# SM 28:1

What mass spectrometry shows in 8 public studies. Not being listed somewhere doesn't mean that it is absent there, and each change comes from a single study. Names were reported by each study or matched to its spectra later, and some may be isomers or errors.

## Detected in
- blood plasma (Homo sapiens); 4 studies
- blood serum (Homo sapiens); 3 studies
- umbilical cord blood plasma (Homo sapiens); 1 study
- cord blood plasma (Homo sapiens); 1 study
- sciatic nerve (Mus musculus); 1 study
- blood plasma (Rattus norvegicus); 1 study